# Rattus norvegicus Eif4g1 – Eukaryotic translation initiation factor 4 gamma 1

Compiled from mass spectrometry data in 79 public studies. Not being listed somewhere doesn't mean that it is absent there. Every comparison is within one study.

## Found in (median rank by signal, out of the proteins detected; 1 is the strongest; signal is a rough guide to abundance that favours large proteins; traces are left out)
• heart primordium | #220 of 7200 (1 study)
• RCS cells | #150 of 3400 (1 study)
• INS-1 cells | #190 of 5000 (1 study)
• oligodendrocyte precursor cells | #160 of 3400 (1 study)
• neurointermediate lobe of pituitary | #270 of 7800 (1 study)
• primitive heart tube | #270 of 7100 (1 study)
• astrocytes | #210 of 3700 (1 study)
• cardiomyocyte-neuron co-culture | #190 of 2500 (1 study)
• INS-1E cells | #430 of 6300 (2 studies, 120 to 740)
• cardiac fibroblasts | #300 of 2800 (1 study)
• prostate | #430 of 3900 (1 study)
• NR8383 cells | #550 of 6000 (1 study)
• submandibular gland | #500 of 4700 (1 study)
• left atrium | #580 of 5600 (1 study)
• right atrium | #610 of 5700 (1 study)
• left ventricle | #610 of 5400 (1 study)
• cultured neuronal cells | #680 of 6300 (1 study)
• right ventricle | #650 of 5300 (1 study)
• medial prefrontal cortex | #650 of 4500 (1 study)
• PC12 cells | #600 of 3700 (2 studies, 580 to 630)
• spinal cord | #820 of 6700 (2 studies, 710 to 920)
• ovary | #520 of 2400 (1 study)
• biotube graft | #430 of 1600 (1 study)
• liver microtissues | #370 of 880 (1 study)
• medial amygdala | #960 of 4500 (1 study)
• liver | #870 of 3500 (8 studies, middle half 700 to 1100)
• cerebellar white matter | #1000 of 4900 (1 study)
• cerebellum molecular layer | #1100 of 5100 (1 study)
• cortical neurons | #870 of 3300 (2 studies, 500 to 1200)
• nucleus accumbens | #1200 of 5900 (2 studies, 580 to 1800)
• thymus | #950 of 3800 (1 study)
• heart | #890 of 3200 (8 studies, middle half 790 to 1200)
• frontal cortex | #1200 of 5800 (2 studies, 800 to 1600)
• blood | #600 of 1400 (1 study)
• testis | #1100 of 4400 (2 studies, 940 to 1200)
• skin | #460 of 780 (1 study)
• bone marrow mesenchymal stromal cells | #1400 of 7300 (1 study)
• heart left ventricle | #980 of 3400 (3 studies, 530 to 1400)
• lung | #1500 of 7600 (2 studies, 1400 to 1600)
• hippocampus | #1200 of 4200 (10 studies, middle half 690 to 1400)
• glomerulus | #1400 of 6200 (1 study)
• kidney tubules | #1400 of 5900 (1 study)
• skeletal muscle | #1100 of 3400 (1 study)
• trigeminal ganglion | #1300 of 4800 (1 study)
• neocortex | #1200 of 3300 (1 study)
• atrial cardiomyocytes | #1400 of 4400 (1 study)
• kidney | #1500 of 5100 (3 studies, 1400 to 1600)
• cerebral cortex | #1300 of 3900 (1 study)
• primary hepatocytes | #1000 of 2200 (1 study)
• plantaris muscle | #760 of 1100 (1 study)
• colon | #1300 of 1800 (1 study)
• brain | #1900 of 3300 (5 studies, 950 to 2100)
• spermatids | #2600 of 4200 (1 study)
• Sertoli cells | #2800 of 4400 (1 study)

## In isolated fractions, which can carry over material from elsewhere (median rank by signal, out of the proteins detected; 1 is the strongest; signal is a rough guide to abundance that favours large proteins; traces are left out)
• L6 myoblasts, membranes | #210 of 6200 (1 study)
• INS-1E cells, membranes | #560 of 9300 (1 study)
• INS-1E cells, cytoplasm | #620 of 6800 (1 study)
• INS-1E cells, nucleus | #1400 of 9300 (1 study)
• frontal cortex, synaptosomes | #1200 of 6700 (1 study)
• right ventricle, mitochondria | #710 of 2500 (1 study)

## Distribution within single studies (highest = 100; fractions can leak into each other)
• fractions of INS-1E cells: cytoplasm 100, membranes 83, whole 58, nucleus 36

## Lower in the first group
• Torin1 vs untreated, Fam134a knockout, in rat RCS chondrosarcoma cells: 1.5-fold (n=4)
• Torin1 vs untreated, Fam134a/b/c triple knockout, in rat RCS chondrosarcoma cells: 1.6-fold (n=4)

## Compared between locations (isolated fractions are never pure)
• brain vs liver, in Rattus norvegicus: 1.6-fold lower (n=3)
• nucleus vs total lysate, in Rattus norvegicus INS-1E cells: 1.6-fold lower (n=3)

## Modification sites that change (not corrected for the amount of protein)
• S1073 phosphorylation (D4AD15): thapsigargin vs untreated, in differentiated rat L6 myotubes: 12-fold higher (n=4)
• S1203 phosphorylation (D4AD15): thapsigargin vs untreated, in differentiated rat L6 myotubes: 1.7-fold higher (n=4)
• T1218 phosphorylation (D4AD15): DNP vs untreated, in differentiated rat L6 myotubes: 2-fold lower (n=4)
• T1218 phosphorylation (D4AD15): aripiprazole vs untreated, in differentiated rat L6 myotubes: 2.8-fold lower (n=4)
• T1218 phosphorylation (D4AD15): thapsigargin vs untreated, in differentiated rat L6 myotubes: 1.7-fold higher (n=4)